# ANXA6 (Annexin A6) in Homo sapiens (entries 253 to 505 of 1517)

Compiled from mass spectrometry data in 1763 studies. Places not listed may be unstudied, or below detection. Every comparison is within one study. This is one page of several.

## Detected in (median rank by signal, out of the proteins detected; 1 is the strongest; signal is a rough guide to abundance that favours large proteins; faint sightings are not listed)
- hepatocytes: #93 of 3500 (7 studies, 53 to 130)
- lung tumor: #110 of 4700 (5 studies, 61 to 300)
- iPSC-derived cardiac cells: #130 of 6800 (1 study)
- 2102Ep cells: #89 of 3200 (1 study)
- MEL202 R625G-DEG cells: #140 of 7900 (1 study)
- lung endothelial cells: #150 of 8500 (1 study)
- Mast97 cells: #150 of 8700 (1 study)
- trigeminal ganglion: #76 of 2300 (1 study)
- patient-derived tumoroids: #130 of 6600 (1 study)
- tumor-associated macrophages: #110 of 4700 (2 studies, 82 to 140)
- gastric tumor stroma: #63 of 1500 (1 study)
- vertebra: #120 of 5700 (1 study)
- exocrine pancreas parenchyma: #80 of 2500 (1 study)
- breast: #78 of 2300 (6 studies, 41 to 110)
- BT12 cells: #79 of 2400 (1 study)
- sensorimotor cortex: #94 of 3200 (1 study)
- T47D cells: #110 of 4300 (8 studies, middle half 38 to 380)
- BT-474 cells: #130 of 5800 (4 studies, 66 to 170)
- RPE1 cells: #91 of 3000 (6 studies, 24 to 170)
- substantia nigra: #95 of 3200 (4 studies, 36 to 180)
- Jurkat cells: #120 of 5000 (20 studies, middle half 76 to 240)
- MOLT-16 cells: #98 of 3400 (1 study)
- spleen: #97 of 3200 (1 study)
- aortic endothelial cells: #130 of 6100 (2 studies, 56 to 210)
- lung: #92 of 2900 (10 studies, middle half 80 to 130)
- muscle-tendon tissue: #94 of 3000 (1 study)
- cerebral organoids: #130 of 5400 (9 studies, middle half 69 to 180)
- cervical squamous cell carcinoma cells: #140 of 6300 (1 study)
- tonsil: #100 of 3600 (2 studies, 71 to 140)
- MCF7 and T47D cells: #150 of 7400 (1 study)
- endothelial cells: #90 of 2700 (2 studies, 64 to 120)
- ARPE-19 cells: #140 of 6600 (2 studies, 78 to 200)
- ileum: #100 of 3500 (1 study)
- AML blasts: #130 of 5800 (2 studies, 57 to 210)
- prefrontal cortex: #71 of 1600 (3 studies, 38 to 72)
- lung microvascular endothelial cells: #120 of 4600 (1 study)
- blood outgrowth endothelial cells: #160 of 8300 (1 study)
- brain: #120 of 4300 (6 studies, 65 to 280)
- pancreatic stroma: #80 of 2000 (1 study)
- kidney endothelial cells: #170 of 8500 (1 study)
- dorsolateral prefrontal cortex: #96 of 2800 (1 study)
- bone marrow leukemic blasts: #84 of 2200 (1 study)
- triple-negative breast cancer cells: #86 of 2300 (1 study)
- uterine fluid: #89 of 2400 (1 study)
- AC16 cells (Homo sapiens with Severe acute respiratory syndrome coronavirus 2): #120 of 4400 (1 study)
- JJN-3 cells: #170 of 8400 (1 study)
- hepatocyte spheroids: #100 of 3200 (3 studies, 58 to 120)
- brainstem organoids: #100 of 3000 (1 study)
- A673 cells: #140 of 5900 (2 studies, 87 to 200)
- tumor pericytes: #140 of 5600 (1 study)
- bone marrow mesenchymal stromal cells: #130 of 4800 (2 studies, 45 to 210)
- OVCAR-8 cells: #140 of 6000 (3 studies, 130 to 270)
- HepAD38 cells: #120 of 4400 (1 study)
- neuroepithelial stem cells: #110 of 3200 (1 study)
- NALM-6 cells: #170 of 8100 (1 study)
- middle temporal gyrus: #110 of 3200 (1 study)
- olfactory mucosa: #110 of 3300 (1 study)
- NB4 cells: #130 of 4900 (2 studies, 28 to 240)
- Burkitt lymphoma tumor: #130 of 4900 (1 study)
- liver sinusoidal endothelial cells: #160 of 6800 (1 study)
- colon mucosa: #120 of 3700 (4 studies, 83 to 190)
- tubulointerstitium: #69 of 1300 (1 study)
- prostate: #97 of 2500 (5 studies, 53 to 240)
- right ventricle myocardium: #99 of 2600 (1 study)
- brainstem: #120 of 4000 (1 study)
- colon: #120 of 3500 (10 studies, middle half 80 to 170)
- temporal cortex: #140 of 4800 (2 studies, 120 to 150)
- frontal cortex: #120 of 3500 (6 studies, 57 to 400)
- MDA-MB-231 cells: #130 of 4100 (40 studies, middle half 82 to 200)
- embryoid bodies: #170 of 7200 (1 study)
- bone marrow: #120 of 3800 (2 studies, 84 to 160)
- lung alveoli: #83 of 1700 (1 study)
- LPS141 cells: #190 of 8200 (1 study)
- acute myeloid leukemia cells: #140 of 4300 (1 study)
- P12-ICHIKAWA cells: #120 of 3300 (1 study)
- ovarian carcinoma: #140 of 4400 (1 study)
- white matter: #92 of 2000 (6 studies, 53 to 200)
- liver endothelial cells: #190 of 8400 (1 study)
- intestinal epithelial cell monolayers: #150 of 5500 (1 study)
- hippocampus: #130 of 4100 (3 studies, 62 to 220)
- endothelial colony forming cells: #190 of 8300 (1 study)
- brain endothelial cells: #190 of 8500 (1 study)
- RPTEC/TERT1 cells: #120 of 3300 (2 studies, 110 to 130)
- umbilical vein endothelial cells: #140 of 4100 (6 studies, 75 to 310)
- retina: #140 of 4100 (2 studies, 80 to 190)
- kidney tubulointerstitium: #180 of 6800 (1 study)
- liver metastasis: #180 of 7000 (1 study)
- THP-1 cells (Homo sapiens with Semliki Forest virus): #150 of 4900 (1 study)
- BT-549 cells: #160 of 5900 (4 studies, 79 to 380)
- type 2 skeletal muscle fibers: #94 of 1900 (1 study)
- C1R cells: #100 of 2200 (1 study)
- appendix: #98 of 2000 (1 study)
- U2OS cells: #150 of 4800 (20 studies, middle half 130 to 320)
- urinary bladder: #120 of 3100 (2 studies, 110 to 130)
- femoral artery: #130 of 3600 (1 study)
- mobilized peripheral blood CD34+ cells: #200 of 8300 (1 study)
- medulloblastoma: #190 of 7700 (2 studies, 100 to 280)
- H4 cells: #160 of 5100 (1 study)
- tumor: #180 of 6200 (1 study)
- monocyte-derived macrophages: #140 of 3900 (10 studies, middle half 88 to 210)
- colorectal tumor: #140 of 4000 (5 studies, 79 to 260)
- DAOY cells: #170 of 5900 (2 studies, 140 to 200)
- meninges: #120 of 2800 (2 studies, 96 to 140)
- anterior lens capsule: #170 of 5500 (1 study)
- iPSC-derived endothelial cells: #180 of 6700 (1 study)
- leukocytes: #67 of 880 (1 study)
- sonicate fluid: #120 of 2700 (1 study)
- myocardium: #120 of 2800 (1 study)
- ovary: #140 of 3600 (2 studies, 45 to 230)
- articular chondrocytes: #140 of 4000 (2 studies, 69 to 220)
- aortic smooth muscle cells: #170 of 5300 (1 study)
- menstrual blood-derived mesenchymal stem cells: #82 of 1300 (1 study)
- thyroid gland: #140 of 4000 (3 studies, 120 to 180)
- carotid artery: #81 of 1200 (2 studies, 77 to 85)
- trophoblast stem cells: #170 of 5200 (2 studies, 74 to 260)
- ovarian tumor: #200 of 7300 (3 studies, 140 to 420)
- induced hepatocytes: #180 of 5900 (1 study)
- B cells: #120 of 2400 (2 studies, 27 to 200)
- NCH82 cells: #120 of 2600 (1 study)
- 1321N1 cells: #250 of 11000 (1 study)
- LX-2 cells: #200 of 7300 (2 studies, 150 to 260)
- neuroblastoma cells: #94 of 1600 (3 studies, 76 to 430)
- mitral valve: #100 of 1900 (2 studies, 55 to 150)
- intermediate monocytes: #150 of 4100 (1 study)
- TT cells: #220 of 8100 (1 study)
- pelvis bone marrow: #180 of 5500 (1 study)
- 92-1 cells: #130 of 2900 (1 study)
- N/TERT keratinocytes: #170 of 4700 (1 study)
- vertebra bone marrow: #180 of 5400 (1 study)
- A-498 cells: #180 of 5300 (2 studies, 110 to 250)
- THP-1 macrophages: #140 of 3200 (11 studies, middle half 85 to 370)
- skeletal muscle: #110 of 2100 (17 studies, middle half 91 to 140)
- LM2 cells: #210 of 7400 (1 study)
- aortic valve: #150 of 3800 (1 study)
- iPSC-derived macrophages: #170 of 4500 (4 studies, 50 to 400)
- hippocampal graft (Homo sapiens with Mus musculus): #220 of 7600 (1 study)
- soleus muscle: #170 of 4700 (2 studies, 130 to 210)
- thyroid: #110 of 1900 (3 studies, 96 to 280)
- pancreas: #150 of 3600 (6 studies, 85 to 1100)
- right atrial appendage: #160 of 3900 (1 study)
- type 1 skeletal muscle fibers: #110 of 1900 (1 study)
- PC-3 cells: #200 of 6400 (9 studies, middle half 130 to 370)
- SNU-423 cells: #210 of 6600 (1 study)
- amygdala: #110 of 1700 (1 study)
- dentate gyrus: #180 of 4900 (1 study)
- pluripotent stem cell-derived neurons: #160 of 4100 (1 study)
- distal colon: #100 of 1600 (1 study)
- glioblastoma: #150 of 3400 (8 studies, middle half 110 to 190)
- iPSC-derived microglia: #180 of 4800 (4 studies, 52 to 250)
- NCI-H838 cells: #150 of 3100 (1 study)
- BLM cells: #230 of 7700 (1 study)
- SK-BR-3 cells: #200 of 5600 (3 studies, 51 to 410)
- proximal colon: #100 of 1600 (1 study)
- OV231 cells: #220 of 7200 (1 study)
- AMO-1 cells: #160 of 3900 (2 studies, 120 to 210)
- MAST109 cells: #250 of 8700 (1 study)
- cerebral cortex: #180 of 4600 (6 studies, 55 to 350)
- PSN1 cells: #250 of 8900 (1 study)
- MKL-1 cells (Homo sapiens with Merkel cell polyomavirus): #170 of 3900 (1 study)
- skull bone marrow: #180 of 4300 (1 study)
- HEK293T cells (Homo sapiens with Severe acute respiratory syndrome coronavirus 2): #200 of 5200 (1 study)
- trophectoderm-like cells: #250 of 8600 (1 study)
- bone marrow stromal stem cells: #170 of 3700 (1 study)
- outer annulus fibrosus: #110 of 1500 (1 study)
- KCNR cells: #260 of 8700 (1 study)
- pancreatic tumor epithelium: #160 of 3200 (1 study)
- epiretinal membrane: #94 of 1200 (1 study)
- kidney organoids: #170 of 3800 (2 studies, 130 to 210)
- SUM159PT cells: #210 of 5600 (6 studies, 140 to 810)
- iPSC-derived neural cells: #250 of 8300 (1 study)
- kidney cortex: #160 of 3100 (3 studies, 72 to 230)
- SK-N-BE(2) cells (Homo sapiens with Human alphaherpesvirus 3): #210 of 5600 (1 study)
- 143B cells: #190 of 4500 (1 study)
- cancer cell lines: #240 of 6900 (2 studies, 190 to 280)
- skin: #150 of 2900 (13 studies, middle half 110 to 230)
- 786-O cells: #110 of 1600 (3 studies, 99 to 160)
- Mono-Mac-6 cells: #220 of 6000 (1 study)
- glioblastoma tumor: #160 of 3100 (1 study)
- exocrine pancreas: #220 of 5800 (2 studies, 180 to 260)
- skull: #190 of 4200 (2 studies, 120 to 260)
- AC16 cells: #230 of 6500 (2 studies, 160 to 300)
- AML cells: #220 of 5800 (4 studies, 120 to 420)
- RS4;11 cells: #220 of 5800 (1 study)
- pancreatic stellate cells: #150 of 2600 (2 studies, 91 to 210)
- CCRF-CEM cells: #180 of 3600 (1 study)
- melanoma: #250 of 7300 (3 studies, 79 to 3400)
- sural nerve: #89 of 920 (1 study)
- stem cell-derived islets: #200 of 4700 (1 study)
- high-grade glioma: #170 of 3500 (2 studies, 160 to 190)
- mammary gland: #92 of 950 (1 study)
- oral squamous cell carcinoma: #200 of 4600 (1 study)
- leukemic stem/progenitor cells: #270 of 7800 (1 study)
- SK-N-SH cells (Homo sapiens with Severe acute respiratory syndrome coronavirus 2): #210 of 4600 (1 study)
- D283 Med cells: #300 of 9600 (1 study)
- hESC-derived organoids: #260 of 7200 (1 study)
- glomeruli: #86 of 790 (5 studies, 63 to 530)
- lymph node perfusate: #120 of 1500 (1 study)
- Expi293F cells: #180 of 3400 (1 study)
- LNCaP-abl cells: #130 of 1900 (1 study)
- Ewing sarcoma cells: #260 of 7300 (1 study)
- LNCaP AI cells: #250 of 6700 (1 study)
- Purkinje cells: #180 of 3400 (1 study)
- placenta: #120 of 1600 (3 studies, 44 to 230)
- skeletal muscle fibers: #140 of 2200 (7 studies, 85 to 210)
- ascending colon: #150 of 2300 (1 study)
- 293T cells: #230 of 5400 (2 studies, 93 to 370)
- vertebral bone marrow: #87 of 760 (1 study)
- SK-N-SH cells: #180 of 3300 (1 study)
- iPSC-derived cortical neurons: #230 of 5500 (2 studies, 160 to 310)
- terminal ileum: #120 of 1500 (1 study)
- SW1990 cells: #270 of 7000 (1 study)
- KBM-7 cells: #280 of 7500 (1 study)
- ERα-CALUX cells: #220 of 4700 (1 study)
- left ventricle myocardium: #170 of 2700 (3 studies, 95 to 310)
- medulloblastoma tumor: #300 of 8300 (1 study)
- esophagus: #190 of 3400 (5 studies, 180 to 1600)
- SK-N-SH cells (Homo sapiens with Japanese encephalitis virus): #180 of 3200 (1 study)
- spinal cord: #94 of 820 (1 study)
- SK-N-SH cells (Homo sapiens with West Nile virus): #190 of 3200 (1 study)
- MV4-11 cells: #260 of 6300 (6 studies, 67 to 2000)
- testicular peritubular cells: #170 of 2600 (2 studies, 130 to 210)
- OCI-AML3 cells: #220 of 4300 (3 studies, 110 to 1600)
- ML-2 cells: #260 of 5800 (1 study)
- cerebral thrombus: #78 of 530 (1 study)
- dermal microvascular endothelial cells: #280 of 6700 (2 studies, 170 to 380)
- heart left ventricle: #190 of 3100 (5 studies, 76 to 210)
- cerebellum: #210 of 3700 (5 studies, 84 to 400)
- NCI-H2030 cells: #280 of 6500 (2 studies, 270 to 280)
- Merkel cell carcinoma xenograft tumor (Homo sapiens with Mus musculus): #360 of 11000 (1 study)
- gingival crevicular fluid: #100 of 880 (1 study)
- ACHN cells: #210 of 3400 (1 study)
- luminal progenitor cells: #270 of 5800 (1 study)
- SK-MEL-147 cells: #320 of 8000 (1 study)
- circulating osteoprogenitor cells: #190 of 2900 (1 study)
- stem cell-derived cardiomyocyte aggregates: #220 of 4000 (1 study)
- KMS-34 cells: #240 of 4700 (1 study)
- abdominal aorta: #89 of 600 (1 study)
- NCI-H929 cells: #340 of 8500 (1 study)
- cerebellar cortex: #120 of 1100 (2 studies, 91 to 160)
- KURAMOCHI cells: #260 of 5100 (1 study)
- H1792 cells: #200 of 2900 (1 study)
- WPMY-1 cells: #210 of 3100 (1 study)
- keratinocytes: #240 of 4000 (5 studies, 210 to 510)
- SK-MEL-239 cells: #260 of 4700 (1 study)
- midbrain organoids: #250 of 4400 (2 studies, 38 to 460)
- coronary artery: #110 of 880 (1 study)
- premotor cortex: #230 of 3700 (1 study)
- alveoli: #140 of 1400 (1 study)
- induced neurons: #290 of 5900 (5 studies, 220 to 1400)
- MM6 cells: #290 of 5900 (1 study)
- H4 neuroglioma cells: #220 of 3500 (1 study)
- mammary epithelial and breast cancer cell lines: #250 of 4300 (1 study)
- HepaRG cells: #180 of 2200 (3 studies, 95 to 260)